## Dync1h1 – Cytoplasmic dynein 1 heavy chain 1 in Mus musculus (entries 1 to 297 of 595)

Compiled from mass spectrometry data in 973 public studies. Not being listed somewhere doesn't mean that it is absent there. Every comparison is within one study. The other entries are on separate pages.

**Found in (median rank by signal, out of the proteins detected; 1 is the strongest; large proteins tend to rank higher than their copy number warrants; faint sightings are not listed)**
- B16 cells  #1 of 5600 (1 study)
- embryo head  #2 of 7400 (1 study)
- B16-F10 cells  #2 of 7400 (1 study)
- NSC-34 cells  #2 of 6300 (1 study)
- spinal cord neural stem cells  #2 of 5400 (1 study)
- N9 microglia  #4 of 6300 (1 study)
- MH22a cells  #4 of 6300 (1 study)
- LLC cells  #5 of 5500 (1 study)
- prefrontal cortex  #6 of 5600 (4 studies, 1 to 28)
- cortical neurons (Mus musculus with West Nile virus)  #7 of 4800 (1 study)
- spinal cord stem cell cultures  #9 of 4900 (1 study)
- lung fibroblasts  #12 of 7100 (1 study)
- KPK cells  #9 of 3700 (1 study)
- dorsal root ganglion macrophages  #7 of 1900 (1 study)
- alveolar type 2 cells  #10 of 3700 (1 study)
- ML-1 cells  #14 of 7000 (1 study)
- E0771 cells  #13 of 6000 (1 study)
- lung tumor  #12 of 5000 (2 studies, 11 to 13)
- skin fibroblasts  #13 of 5400 (1 study)
- neocortex  #15 of 5100 (1 study)
- liver sinusoidal endothelial cells  #17 of 6500 (1 study)
- ventral tegmental area  #12 of 3200 (1 study)
- activated CD4+ T cells  #16 of 4600 (2 studies, 12 to 20)
- lymph node T cells  #21 of 7000 (1 study)
- muscle satellite cells  #15 of 2700 (1 study)
- spermatogonia  #26 of 5900 (2 studies, 15 to 36)
- preosteoclasts  #25 of 5600 (1 study)
- colon epithelium (Mus musculus with Citrobacter rodentium)  #27 of 6300 (1 study)
- hepatocellular carcinoma tumor  #12 of 1100 (1 study)
- cardiac endothelial cells  #17 of 2100 (1 study)
- medial prefrontal cortex  #19 of 2400 (1 study)
- lens fiber cells  #19 of 2300 (1 study)
- KP-1 cells  #24 of 3600 (1 study)
- liver endothelial cells  #27 of 4100 (1 study)
- spermatocytes  #36 of 7000 (1 study)
- cortico-hippocampal neurons  #27 of 3800 (1 study)
- podocytes  #34 of 5500 (2 studies, 30 to 38)
- thalamus  #34 of 5200 (2 studies, 5 to 62)
- mixed forebrain culture  #27 of 3300 (1 study)
- Th2 cells  #42 of 7200 (2 studies, 25 to 58)
- alveolar macrophages  #32 of 4000 (1 study)
- glomeruli  #50 of 9700 (1 study)
- distal colon  #41 of 6000 (1 study)
- glomerular endothelial cells  #35 of 4000 (1 study)
- neural progenitor cells  #29 of 2400 (3 studies, 4 to 600)
- J774A.1 macrophages  #6 of 98 (1 study)
- submandibular gland  #38 of 3900 (1 study)
- cultured hippocampal neurons  #42 of 4400 (1 study)
- proximal colon  #50 of 5900 (1 study)
- hippocampal slice culture  #28 of 1800 (1 study)
- naive CD4+ T cells  #40 of 3500 (4 studies, 36 to 200)
- pericytes  #50 of 5000 (1 study)
- fibroblasts  #58 of 6400 (2 studies, 8 to 110)
- MutuDC cells  #59 of 6400 (1 study)
- LM3 cells  #56 of 5800 (1 study)
- brain  #49 of 4400 (47 studies, middle half 13 to 260)
- somites  #64 of 7500 (1 study)
- anterior presomitic mesoderm  #65 of 7500 (1 study)
- gastric epithelial cells  #51 of 4400 (1 study)
- cortical cultures  #52 of 4200 (1 study)
- pulmonary artery smooth muscle cells  #38 of 2200 (1 study)
- cortical astrocytes  #50 of 3900 (2 studies, 4 to 97)
- diaphragm  #64 of 6100 (1 study)
- forebrain  #56 of 4700 (2 studies, 5 to 110)
- cerebral cortex  #55 of 4400 (16 studies, middle half 20 to 200)
- cortical cultures (Mus musculus with Human alphaherpesvirus 1)  #53 of 4100 (1 study)
- TtT/GF cells  #37 of 2000 (1 study)
- lacrimal gland  #32 of 1500 (1 study)
- posterior presomitic mesoderm  #74 of 7400 (1 study)
- peripheral nerve  #47 of 2900 (1 study)
- reprogrammed hepatocytes  #54 of 3800 (1 study)
- colon epithelial cells  #61 of 4700 (5 studies, 16 to 230)
- cortex  #48 of 2500 (5 studies, 6 to 720)
- sublingual gland  #60 of 3900 (1 study)
- mesangial cells  #57 of 3500 (1 study)
- CLU177 cells  #63 of 4100 (1 study)
- AML cells  #75 of 5600 (1 study)
- hippocampus  #64 of 4100 (49 studies, middle half 25 to 290)
- iKras PDAC cells  #73 of 5100 (1 study)
- activated B cells  #90 of 7800 (2 studies, 45 to 140)
- NCU10K cells  #62 of 3600 (1 study)
- gastruloids  #76 of 5000 (1 study)
- blood basophils  #66 of 3700 (1 study)
- retinal progenitor cells  #75 of 4700 (1 study)
- lens  #64 of 3100 (2 studies, 33 to 95)
- peritoneal mast cells  #83 of 4700 (1 study)
- tail tendon  #59 of 2300 (1 study)
- B cells  #100 of 6000 (3 studies, 15 to 120)
- head  #100 of 5800 (1 study)
- peritoneal exudate cells  #96 of 4700 (1 study)
- back skin  #86 of 3600 (1 study)
- cortical thymic epithelial cells  #80 of 2900 (1 study)
- testis  #110 of 4800 (10 studies, middle half 46 to 360)
- bone marrow neutrophils  #100 of 4000 (3 studies, 77 to 590)
- forepaw  #94 of 3500 (1 study)
- osteoclasts  #95 of 3400 (1 study)
- pancreatic epithelial cells  #120 of 5400 (1 study)
- brain interstitial fluid  #37 of 510 (1 study)
- Th17 cells  #110 of 4600 (2 studies, 31 to 190)
- blood myeloid cells  #130 of 6000 (1 study)
- blood progenitor cells  #150 of 8300 (1 study)
- induced regulatory T cells  #100 of 3800 (1 study)
- colon (Mus musculus with Citrobacter rodentium)  #120 of 4700 (1 study)
- bone marrow monocytes  #110 of 4100 (1 study)
- muscle  #100 of 3500 (3 studies, 82 to 140)
- ventral mesencephalon  #65 of 1500 (1 study)
- spleen B cells  #130 of 5900 (2 studies)
- suprachiasmatic nucleus  #69 of 1500 (1 study)
- lung neutrophils  #120 of 4000 (2 studies)
- Hoxb8-FL cells  #97 of 2600 (1 study)
- bEnd.3 cells  #140 of 5300 (2 studies, 15 to 270)
- cytotoxic T cells  #160 of 6600 (5 studies, 150 to 230)
- motor cortex  #88 of 2100 (1 study)
- striatum  #130 of 4700 (11 studies, middle half 58 to 220)
- cortical neurons  #140 of 4900 (9 studies, middle half 7 to 250)
- primary neurons  #140 of 5000 (2 studies, 56 to 220)
- colon  #110 of 3300 (12 studies, middle half 84 to 240)
- MPC3 cells  #100 of 2500 (1 study)
- mini-oocytes  #160 of 6000 (1 study)
- Ba/F3 cells  #140 of 4900 (3 studies, 110 to 160)
- medial forebrain bundle  #77 of 1500 (1 study)
- corpus callosum  #140 of 5100 (2 studies, 48 to 240)
- bone marrow-derived dendritic cells (Mus musculus with Murine coronavirus)  #100 of 2600 (1 study)
- neural retina  #160 of 6200 (2 studies, 37 to 290)
- NIH-3T3 cells  #140 of 4600 (8 studies, middle half 42 to 230)
- caudate putamen  #81 of 1500 (1 study)
- embryo  #160 of 5400 (2 studies, 110 to 200)
- lung endothelial cells  #65 of 900 (1 study)
- retina  #120 of 3000 (16 studies, middle half 13 to 270)
- naive CD8+ T cells  #150 of 4700 (2 studies, 120 to 180)
- kidney (Mus musculus with Mouse kidney parvovirus)  #100 of 2100 (1 study)
- flexor digitorum brevis muscle  #92 of 1700 (1 study)
- nucleus accumbens  #94 of 1700 (4 studies, 29 to 240)
- cecum  #150 of 4200 (1 study)
- back skin dermis  #110 of 1900 (1 study)
- midbrain  #180 of 5100 (1 study)
- lymph node fibroblastic reticular cells  #130 of 2800 (1 study)
- olfactory bulb  #150 of 3600 (3 studies, 67 to 280)
- activated splenocytes  #180 of 5000 (1 study)
- ear dermis  #110 of 2000 (1 study)
- bone marrow pro/pre-B cells  #170 of 4200 (1 study)
- monocytic MDSCs  #110 of 1900 (1 study)
- lung  #190 of 5000 (21 studies, middle half 66 to 290)
- forebrain excitatory neurons  #180 of 4700 (1 study)
- embryonic cerebral cortex  #210 of 6200 (2 studies, 170 to 250)
- synovial fluid  #120 of 2000 (1 study)
- neural stem cells  #170 of 3600 (4 studies, 42 to 590)
- C2C12 cells  #230 of 6100 (2 studies)
- middle cerebral artery  #96 of 1100 (1 study)
- dorsal root ganglion  #260 of 7900 (3 studies, 9 to 290)
- cortical projection neurons  #110 of 1400 (1 study)
- cancer-associated fibroblasts  #220 of 5500 (1 study)
- lineage-negative bone marrow cells  #190 of 4000 (1 study)
- bone marrow-derived macrophages  #180 of 3600 (13 studies, middle half 63 to 420)
- skeletal muscle endothelial cells  #87 of 810 (1 study)
- hippocampal neurons  #260 of 7300 (2 studies, 100 to 420)
- intestinal organoids  #210 of 4600 (3 studies, 87 to 350)
- ileum  #120 of 1600 (3 studies, 44 to 310)
- kidney glomerulus  #300 of 8800 (1 study)
- bone marrow inflammatory monocytes  #260 of 6700 (1 study)
- spinal cord  #190 of 3300 (6 studies, 40 to 330)
- RAW264.7 cells (Mus musculus with Streptococcus suis)  #180 of 2800 (1 study)
- 1-cell embryo  #150 of 2000 (2 studies, 130 to 160)
- preMegE bone marrow progenitors  #220 of 4200 (1 study)
- T-cell blasts  #220 of 4100 (1 study)
- heart endothelial cells  #99 of 820 (1 study)
- round spermatids  #270 of 6100 (2 studies, 21 to 520)
- 2-cell embryo  #150 of 1800 (2 studies, 140 to 160)
- 8-cell embryo  #150 of 1900 (4 studies, 120 to 270)
- lung tumor-derived cells  #150 of 1800 (1 study)
- MIN6 cells  #270 of 5600 (2 studies, 57 to 480)
- spleen  #290 of 6300 (12 studies, middle half 91 to 640)
- embryonic stem cells  #260 of 4900 (26 studies, middle half 110 to 740)
- T cells  #260 of 5100 (4 studies, 37 to 670)
- immortalized macrophages  #220 of 3400 (2 studies, 78 to 370)
- tenocytes  #300 of 6200 (1 study)
- Purkinje cells  #200 of 2600 (1 study)
- full-grown oocytes  #220 of 3200 (2 studies, 140 to 290)
- preCFU-E bone marrow progenitors  #260 of 4400 (1 study)
- 4-cell embryo  #160 of 1700 (4 studies, 120 to 310)
- germinal vesicle oocytes  #240 of 3800 (2 studies, 160 to 320)
- CT26 cells  #180 of 2100 (1 study)
- frontal cortex  #270 of 4200 (3 studies, 190 to 520)
- late 2-cell embryo  #300 of 5200 (2 studies, 270 to 320)
- Y1 cells  #240 of 3400 (1 study)
- metaphase II oocytes  #170 of 1600 (1 study)
- kidney medullary cells  #280 of 4200 (1 study)
- inhibitory forebrain neurons  #260 of 3800 (1 study)
- embryonic heart ventricle  #97 of 500 (1 study)
- intestinal villus  #140 of 1000 (1 study)
- muscle stem cells  #340 of 5900 (2 studies, 270 to 410)
- intestinal smooth muscle  #140 of 960 (1 study)
- late 1-cell embryo  #330 of 5200 (2 studies, 300 to 350)
- heart left ventricle  #230 of 2500 (8 studies, middle half 130 to 270)
- skin  #240 of 2600 (4 studies, 110 to 400)
- 3T3-L1 adipocytes  #250 of 3000 (1 study)
- heart  #270 of 3400 (36 studies, middle half 170 to 660)
- primary myoblasts  #340 of 5000 (2 studies, 210 to 470)
- cardiac outflow tract  #380 of 6200 (1 study)
- colonic mucus  #190 of 1500 (1 study)
- triceps brachii muscle  #220 of 2000 (1 study)
- oocytes  #220 of 2000 (8 studies, middle half 160 to 340)
- type II pneumocytes  #200 of 1600 (1 study)
- dentate gyrus  #310 of 3800 (2 studies, 290 to 320)
- circle of Willis  #310 of 4000 (1 study)
- kidney  #340 of 4600 (29 studies, middle half 100 to 540)
- stomach  #440 of 7700 (3 studies, 400 to 510)
- small intestine  #360 of 5200 (3 studies, 250 to 650)
- bone marrow-derived dendritic cells  #270 of 2900 (2 studies, 120 to 430)
- right atrium  #380 of 5500 (2 studies, 150 to 610)
- left atrium  #370 of 5300 (2 studies, 140 to 600)
- CGR8 cells  #410 of 6000 (1 study)
- epididymal white adipose tissue  #370 of 4800 (5 studies, 12 to 830)
- cerebellum  #310 of 3400 (13 studies, middle half 220 to 420)
- embryonic fibroblasts  #370 of 4800 (26 studies, middle half 68 to 510)
- MII oocytes  #330 of 3800 (4 studies, 130 to 400)
- tendon  #290 of 3000 (2 studies, 110 to 480)
- hypothalamus  #340 of 3900 (9 studies, middle half 180 to 480)
- pancreatic cancer cells  #460 of 7100 (1 study)
- sciatic nerve  #400 of 5500 (6 studies, 12 to 520)
- extensor digitorum longus muscle  #320 of 3400 (2 studies, 120 to 520)
- calvarial osteoblasts  #380 of 4800 (1 study)
- pancreatic islets  #420 of 5500 (7 studies, 4 to 630)
- brainstem  #400 of 5000 (2 studies, 320 to 470)
- morula  #280 of 2400 (4 studies, 180 to 760)
- small mesenteric artery  #190 of 1100 (1 study)
- intestinal crypt (Paneth cell-enriched)  #180 of 1000 (1 study)
- cardiomyocytes  #230 of 1600 (4 studies, 100 to 420)
- hippocampal CA pyramidal cell layer  #350 of 3800 (1 study)
- sperm  #370 of 4200 (3 studies, 54 to 1400)
- brain endothelial cells  #360 of 3700 (6 studies, 61 to 660)
- EpH4 cells  #250 of 1800 (1 study)
- glomerulus  #380 of 4200 (5 studies, 34 to 1400)
- thoracic aorta  #400 of 4400 (2 studies, 380 to 420)
- aorta  #320 of 2800 (6 studies, 150 to 510)
- CD4+ T cells  #490 of 6100 (9 studies, middle half 190 to 930)
- ovary  #520 of 6900 (2 studies, 78 to 960)
- spinal cord macrophages  #570 of 8400 (1 study)
- quadriceps muscle  #350 of 3100 (3 studies, 97 to 700)
- aortic root  #310 of 2400 (1 study)
- periodontal ligament  #140 of 500 (1 study)
- IMG microglial cells  #560 of 7700 (2 studies, 430 to 700)
- colon enterocytes  #250 of 1500 (1 study)
- macrophages  #480 of 5500 (2 studies, 380 to 580)
- dentate gyrus granule cell layer  #400 of 3700 (1 study)
- cornea (Mus musculus with Homo sapiens)  #190 of 830 (1 study)
- Hoxb8-derived macrophages  #470 of 5100 (2 studies, 390 to 560)
- kidney cortex  #280 of 1800 (1 study)
- paw skin  #550 of 6900 (2 studies, 470 to 640)
- trachea  #240 of 1300 (1 study)
- MEF cells  #480 of 5100 (1 study)
- kidney tubules  #530 of 6100 (2 studies, 520 to 540)
- abscess interface (Mus musculus with Staphylococcus aureus)  #330 of 2200 (1 study)
- Pfa1 cells  #450 of 4100 (1 study)
- left ventricle  #480 of 4700 (6 studies, 96 to 640)
- pluripotent stem cells  #590 of 7000 (1 study)
- adipose tissue  #570 of 6500 (1 study)
- mIMCD-3 cells  #510 of 5100 (2 studies, 80 to 940)
- colon tuft cells  #210 of 830 (1 study)
- blastocyst  #470 of 4200 (5 studies, 170 to 1600)
- cornea  #230 of 1000 (2 studies, 180 to 280)
- C2C12 myotubes  #450 of 3700 (4 studies, 340 to 900)
- gonadal white adipocytes  #650 of 7600 (1 study)
- thymus  #660 of 7800 (3 studies, 240 to 990)
- calvaria  #510 of 4600 (1 study)
- lung adenocarcinoma cells  #560 of 5500 (1 study)
- large intestine  #650 of 7300 (1 study)
- γδT17 cells  #600 of 6100 (1 study)
- natural killer cells  #520 of 4600 (2 studies, 140 to 900)
- right ventricle  #540 of 4800 (4 studies, 210 to 680)
- BV-2 cells  #600 of 6000 (5 studies, 100 to 840)
- kidney abscess (Mus musculus with Staphylococcus aureus)  #360 of 2100 (1 study)
- GT1-7 cells  #480 of 3700 (1 study)
- Neuro-2a cells  #580 of 5200 (4 studies, 190 to 1100)
- colon absorptive progenitor cells  #320 of 1600 (1 study)
- granulosa cells  #450 of 3200 (1 study)
- cultured microglia  #680 of 7000 (1 study)
- aortic arch  #360 of 1900 (2 studies, 18 to 700)
- fetal liver HSPCs  #500 of 3800 (1 study)
- muscle-tendon junction  #470 of 3400 (1 study)
- intestinal epithelial cells  #700 of 7300 (1 study)
- hepatoma cells  #760 of 8600 (1 study)
- colon crypt stem cells  #330 of 1600 (1 study)
- jejunum  #560 of 4500 (4 studies, 13 to 1300)
- AML12 cells  #530 of 4100 (3 studies, 47 to 630)
- heart infarct border zone  #450 of 2900 (1 study)
- intestinal crypts  #520 of 3800 (2 studies, 270 to 760)
- pancreas  #590 of 4800 (4 studies, 7 to 700)
- spleen T cells  #490 of 3300 (1 study)
- Hepa 1-6 cells  #750 of 7800 (1 study)
- cortical GFP-negative cells  #530 of 3900 (2 studies, 110 to 960)
- forearm bone  #680 of 6400 (1 study)
- dendritic cells  #200 of 560 (1 study)
- bone marrow  #450 of 2600 (5 studies, 160 to 1000)
- astrocytes  #730 of 6800 (2 studies, 440 to 1000)
- cerebral microvessels  #430 of 2300 (1 study)
- microglia  #670 of 5600 (10 studies, middle half 380 to 1100)